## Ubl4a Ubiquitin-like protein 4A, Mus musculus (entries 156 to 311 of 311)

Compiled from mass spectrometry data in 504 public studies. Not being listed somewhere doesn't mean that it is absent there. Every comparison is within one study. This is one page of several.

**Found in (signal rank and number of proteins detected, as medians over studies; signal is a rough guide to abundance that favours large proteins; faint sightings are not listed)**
- bone marrow monocytes  no. 2200 of 4100 (1 study)
- hippocampal CA pyramidal cell layer  no. 2100 of 3800 (1 study)
- cortico-hippocampal neurons  no. 2100 of 3800 (1 study)
- microglia  no. 2700 of 6300 (5 studies, 2100 to 4700)
- macrophages  no. 2600 of 5500 (2 studies, 2200 to 2900)
- alveolar type 2 cells  no. 2100 of 3700 (1 study)
- NCU10K cells  no. 2100 of 3600 (1 study)
- CGR8 cells  no. 2700 of 6000 (1 study)
- activated B cells  no. 3100 of 7800 (2 studies, 2700 to 3500)
- embryo head  no. 3000 of 7400 (1 study)
- lung  no. 2800 of 6400 (12 studies, middle half 2300 to 3400)
- tendon  no. 2100 of 3600 (1 study)
- lung fibroblasts  no. 3000 of 7100 (1 study)
- forepaw  no. 2100 of 3500 (1 study)
- LLC cells  no. 2600 of 5500 (1 study)
- B16 cells  no. 2700 of 5600 (1 study)
- pericytes  no. 2600 of 5000 (1 study)
- liver  no. 2800 of 5800 (43 studies, middle half 2400 to 3500)
- bone marrow-derived macrophages  no. 2900 of 6300 (6 studies, 2000 to 4200)
- T cells  no. 3000 of 6800 (2 studies, 2600 to 3400)
- fibroblasts  no. 2900 of 6400 (2 studies, 2100 to 3800)
- gastrocnemius muscle  no. 2400 of 4100 (3 studies, 2200 to 2800)
- Paneth cells (Mus musculus with Salmonella enterica)  no. 2500 of 4600 (1 study)
- activated splenocytes  no. 2600 of 5000 (1 study)
- epididymal white adipose tissue  no. 2600 of 4800 (3 studies, 2500 to 2800)
- dentate gyrus granule cell layer  no. 2300 of 3700 (1 study)
- quadriceps muscle  no. 2600 of 4700 (2 studies, 2300 to 2800)
- preosteoclasts  no. 2800 of 5600 (1 study)
- subcutaneous white adipose tissue  no. 3000 of 6100 (3 studies, 2700 to 3900)
- preCFU-E bone marrow progenitors  no. 2500 of 4400 (1 study)
- mixed forebrain culture  no. 2200 of 3300 (1 study)
- kidney tubules  no. 3000 of 6100 (2 studies, 2700 to 3200)
- cortical neurons (Mus musculus with West Nile virus)  no. 2700 of 4800 (1 study)
- MH22a cells  no. 3100 of 6300 (1 study)
- liver-recruited macrophages  no. 2600 of 4600 (1 study)
- pancreas  no. 3400 of 7400 (2 studies, 3100 to 3600)
- muscle  no. 2300 of 3500 (1 study)
- reprogrammed hepatocytes  no. 2400 of 3800 (1 study)
- colon (Mus musculus with Citrobacter rodentium)  no. 2700 of 4700 (1 study)
- E0771 cells  no. 3100 of 6000 (1 study)
- MutuDC cells  no. 3200 of 6400 (1 study)
- kidney  no. 3200 of 6600 (12 studies, middle half 2700 to 3600)
- primary neurons  no. 3800 of 9200 (1 study)
- Paneth cells  no. 2700 of 4600 (1 study)
- preMegE bone marrow progenitors  no. 2600 of 4200 (1 study)
- colon epithelial cells  no. 3100 of 5800 (4 studies, 1700 to 3300)
- corpus callosum  no. 3000 of 5100 (2 studies, 2800 to 3100)
- splenic red pulp macrophages  no. 3300 of 6400 (1 study)
- intestinal organoids  no. 3100 of 5300 (2 studies, 2900 to 3300)
- immortalized macrophages  no. 3000 of 4900 (1 study)
- glomerulus  no. 3400 of 6300 (3 studies, 2500 to 3500)
- cultured microglia  no. 3600 of 7000 (1 study)
- calvaria  no. 2900 of 4600 (1 study)
- hepatocytes  no. 3500 of 6600 (3 studies, 920 to 4000)
- peritoneal mast cells  no. 3000 of 4700 (1 study)
- brain endothelial cells  no. 3400 of 5500 (1 study)
- spleen B cells  no. 3300 of 5300 (1 study)
- liver sinusoidal endothelial cells  no. 3700 of 6500 (1 study)
- B cells  no. 3600 of 6000 (1 study)
- prefrontal cortex  no. 3300 of 5100 (3 studies, 2400 to 3300)
- peritoneal exudate cells  no. 3200 of 4700 (1 study)
- paw skin  no. 3900 of 6900 (2 studies, 3600 to 4200)
- γδT17 cells  no. 3700 of 6100 (1 study)
- adipose tissue  no. 3800 of 6500 (1 study)
- gonadal adipose tissue  no. 3800 of 6400 (1 study)
- IMG microglial cells  no. 4200 of 7700 (2 studies, 3400 to 5000)
- small intestine  no. 4000 of 6900 (1 study)
- intestinal epithelial cells  no. 4100 of 7300 (1 study)
- glomeruli  no. 4800 of 9700 (1 study)
- kidney glomerulus  no. 4600 of 8800 (1 study)
- lymph node T cells  no. 4100 of 7000 (1 study)
- podocytes  no. 4400 of 7400 (1 study)
- colon epithelium (Mus musculus with Citrobacter rodentium)  no. 4000 of 6300 (1 study)
- forebrain  no. 4400 of 7600 (1 study)
- muscle stem cells  no. 4200 of 6900 (1 study)
- large intestine  no. 4700 of 7300 (1 study)
- spinal cord macrophages  no. 5100 of 8400 (1 study)

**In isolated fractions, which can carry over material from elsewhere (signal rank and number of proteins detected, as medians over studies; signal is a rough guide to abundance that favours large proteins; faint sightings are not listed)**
- Engelbreth-Holm-Swarm sarcoma, extracellular matrix  no. 400 of 1600 (1 study)
- stem cells, chromatin  no. 740 of 4300 (1 study)
- cerebral cortex, synaptoneurosomes  no. 1100 of 8600 (1 study)
- GT1-7 cells, light organelle pellet  no. 800 of 3500 (1 study)
- cortical neuron neurites, neurites  no. 1100 of 4500 (1 study)
- bone marrow, cytoplasm  no. 1500 of 7300 (1 study)
- kidney, nuclear extract  no. 1500 of 7200 (1 study)
- cortical neuron soma, soma  no. 1400 of 5800 (1 study)
- C2C12 cells, cytoplasm  no. 1700 of 6900 (1 study)
- small intestinal epithelial cells, cytosol  no. 1400 of 4900 (1 study)
- gonadal white adipocytes, culture medium  no. 1900 of 6900 (1 study)
- hippocampus, cytosol  no. 2300 of 7800 (1 study)
- cerebral cortex, cytosol  no. 2300 of 8200 (1 study)
- brain microvessels, microvascular fragments  no. 2600 of 9100 (1 study)

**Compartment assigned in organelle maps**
- cytoplasm  liver

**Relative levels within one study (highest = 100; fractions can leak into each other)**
- BV-2 cells 100, microglia 19, cultured microglia 5
- sciatic nerve 100, dorsal root ganglion 84, dorsal spinal cord 76, paw skin 43
- fractions of neural stem cells: cytosol 100, whole 74, nucleus 23
- fractions of 4T1 cells: 2800 g pellet 100, large extracellular vesicles 93, blebbisomes 47, small extracellular vesicles 34, down to motile vesicles 22

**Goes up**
- primary B cells from mouse lymph nodes, activated in culture | LPS + IL-4 stimulation vs naive | 1.8× (n=3)
- primary B cells from mouse lymph nodes | activated vs naive | 2.9× (n=3)
- B cells purified from lymph nodes of adult C57BL/6 mice | anti-IgM (40 h) vs naive | 2.5× (n=3)
- B cells purified from lymph nodes of adult C57BL/6 mice | anti-IgM + anti-CD40 (40 h) vs naive | 2.3× (n=3)
- B cells purified from lymph nodes of adult C57BL/6 mice | anti-IgM + anti-CD40 + IL-4 (40 h) vs naive | 2.4× (n=3)
- B cells purified from lymph nodes of adult C57BL/6 mice | anti-IgM + IL-4 (40 h) vs naive | 1.9× (n=3)
- EpCAM+ colonic epithelial cells sorted from distal colon of C57BL/6 mice | wild-type C. rodentium-attached cells (6 dpi) vs uninfected | 2.6× (n=3)
- EpCAM+ colonic epithelial cells sorted from distal colon of C57BL/6 mice | CRM12 C. rodentium-attached cells (6 dpi) vs uninfected | 2.3× (n=3)
- EpCAM+ colonic epithelial cells sorted from distal colon of C57BL/6 mice | C. rodentium-attached vs non-attached cells, wild-type infection at 6 dpi | 1.4× (n=3)
- EpCAM+ colonic epithelial cells sorted from distal colon of C57BL/6 mice | C. rodentium-attached vs non-attached cells, CRM12 infection at 6 dpi | 1.4× (n=3)
- immortalized mouse macrophages (wild type) | LPS (6 h) vs untreated | 2.3× (n=3)
- immortalized mouse macrophages (wild type) | LPS (24 h) vs untreated | 2.8× (n=3)
- immortalized mouse macrophages with CRISPR MARCKS knockout | LPS (6 h) vs untreated, in MARCKS knockout cells | 2.1× (n=3)
- immortalized mouse macrophages with CRISPR MARCKS knockout | LPS (24 h) vs untreated, in MARCKS knockout cells | 1.5× (n=3)
- intestinal epithelial cells isolated from the colon of mice | wild-type Citrobacter rodentium infection vs uninfected | 1.8× (n=2)
- mouse kidney medullary (KM) cells | ethanol vs untreated, in wild-type cells | 1.9× (n=3)
- livers of adult female mice after 24 h fasting | hepatocyte Tsc1 knockout vs wild type | 1.6× (n=4)
- livers of adult female mice after 24 h fasting | hepatocyte Tsc1 knockout with RagA GTP vs wild type | 1.5× (n=4)
- cytoplasmic fraction of livers from 3-month-old C57BL/6 mice | hepatocyte-specific Atg7 knockout vs control | 2.6×
- cultured primary mouse mast cells | IL-4 vs untreated | 1.6× (n=4)
- cultured primary mouse mast cells | IgE and IL-4 vs untreated | 1.5× (n=4)
- cultured primary mouse mast cells | IL-4 and IL-33 vs untreated | 1.5× (n=4)
- naive CD4+ T cells purified from spleens of mice | 24 h activation with anti-CD3/CD28 vs resting, young mice | 4.5× (n=3)
- retina of Gpatch11 wild-type and mutant mice, total lysate (input) | homozygous Gpatch11 exon 4 deletion mutant vs wild type | 1.6× (n=4)
- sorted male germ cells from mouse testis | round spermatids vs late diplotene spermatocytes | 3.5× (n=3)

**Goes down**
- primary B cells from mouse lymph nodes, activated in culture | rapamycin vs no rapamycin, both with anti-IgM + anti-CD40 + IL-4 | 1.6× (n=3)
- mouse Ba/F3 cells expressing FLT3-ITD with the insertion in the juxtamembrane domain | quizartinib (24 h) vs untreated | 1.5× (n=4)
- C2C12 mouse myotubes | sorafenib vs DMSO | 1.9× (n=3)
- mouse embryonic fibroblasts and early iPSC colonies during reprogramming with Yamanaka factors | CYLD-deficient vs wild-type, day 3 of reprogramming | 2× (n=3)
- mouse embryonic fibroblasts and early iPSC colonies during reprogramming with Yamanaka factors | CYLD-deficient vs wild-type, day 4 of reprogramming | 1.9× (n=3)
- neutrophils differentiated from mouse Hoxb8 cells for 4 days vs mouse Hoxb8 cell-derived progenitors, before differentiation | day 4 neutrophils vs day 0 progenitors, control cells | 2.1× (n=3)
- kidney of 21-month-old male C57BL/6J mice | young plasma sEV injection vs PBS injection | 1.4× (n=4)
- mouse embryonic fibroblast (MEF) cells | osmotic stress (sucrose 450 mosm/L, 24 h) vs control medium, both mock transfected | 1.9× (n=5)
- mouse embryonic fibroblast (MEF) cells | osmotic stress (sucrose 450 mosm/L, 24 h) vs control medium, both Bpgm knockdown | 1.9× (n=5)
- oocyte-like cells (mini-oocytes) induced in culture from mouse embryonic stem cells vs fully grown oocytes collected from ovaries of mice | 4F mini-oocytes (day 21) vs in vivo fully grown oocytes | 2.4× (n=3)
- oocyte-like cells (mini-oocytes) induced in culture from mouse embryonic stem cells vs fully grown oocytes collected from ovaries of mice | 8F mini-oocytes (day 21) vs in vivo fully grown oocytes | 1.9× (n=3)
- mouse NIH-3T3 fibroblasts | valinomycin vs vehicle | 1.8× (n=3)
- primary hepatocytes isolated from liver of adult male C57BL/6NTac mice and 2D-cultured vs liver of adult male C57BL/6NTac mice | 24 h 2D culture of primary hepatocytes vs whole liver | 2.4× (n=8)
- sorted male germ cells from mouse testis | zygotene vs leptotene spermatocytes | 1.5× (n=3)
- splenic B cells from adult C57BL/6J mice | fluvastatin pre-treatment vs none, both LPS + IL-4 in normal medium | 1.8× (n=4)

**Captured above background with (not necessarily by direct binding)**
- immunoprecipitates from the cytoplasmic fraction of mouse B16 melanoma cells | anti-EZH2 pull-down vs IgG control | quantified only in EZH2 IP (n=3)
- anti-mCherry immunoprecipitates from lentivirally transduced primary cortical neurons of mouse embryos cultured in vitro | β17-mCherry pull-down vs mCherry alone | 2.3× (n=4)
- affinity pull-downs from cultured mouse cells | TUBA4A pull-down vs GFP alone | quantified only in TUBA4A bait (n=8)
- streptavidin pull-downs from L3-L5 dorsal root ganglia of adult mice fed biotin water | Advillin-Cre TurboID vs Cre-negative control, both given biotin water | 8.9× (n=8)
- streptavidin pull-downs from prostate of mice | Avi-PLEKHS1 pull-down vs untagged control pull-down, Pten wild type | 2.5× (n=2)

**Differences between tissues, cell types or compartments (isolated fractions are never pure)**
- extracellular vesicles from mouse 4T1 breast cancer cells | MoVes vs large EVs | 4.7× lower (n=3)
- Mus musculus | brain capillary fraction vs whole brain lysate | 1.9× lower (n=4)
- Mus musculus | isolated brain endothelial cells vs full brain tissue | 2.2× lower (n=4)
- Mus musculus | GFP-positive interneurons vs GFP-negative cells, both sham | 2.3× lower (n=6)
- Mus musculus | kidney vs brain | 1.5× lower (n=2)
- Mus musculus nuclear extract | kidney vs liver, ZT4 | 1.9× higher (n=3)
- Mus musculus nuclear extract | kidney vs liver, ZT7 | 1.8× higher (n=3)
- Mus musculus | liver vs brain | 1.5× lower (n=2)
- mouse neural stem cells | nucleus vs whole cell input | 3.3× lower (n=4)
- mouse neural stem cells | nucleus vs cytosol | 4.5× lower (n=4)
- Mus musculus | pDC vs cDC2 | 4.1× higher (n=4)
- Mus musculus T-cell blasts | TIS vs parental cell lysate | 3.6× lower (n=3)
- Mus musculus T-cell blasts | exosomes vs parental cell lysate | 9.6× lower (n=3)
- Mus musculus T-cell blasts | TIS vs parental cell lysate | 7.8× lower (n=3)
- Mus musculus T-cell blasts | exosomes vs parental cell lysate | 1.7× lower (n=3)